Trypanosoma cruzi Tc00.1047053407477.50 (Cytochrome c oxidase VIII (COX VIII), putative)

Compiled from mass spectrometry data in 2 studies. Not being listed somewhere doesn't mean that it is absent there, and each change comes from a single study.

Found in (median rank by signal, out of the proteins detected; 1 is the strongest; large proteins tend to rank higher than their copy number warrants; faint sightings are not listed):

• cultured cells  no. 290 of 1900 (1 study)
• cultured cells  no. 920 of 1900 (1 study)
• epimastigotes  no. 2300 of 7500 (1 study)
• trypomastigotes  no. 2000 of 3400 (1 study)
• amastigotes  no. 3200 of 4700 (1 study)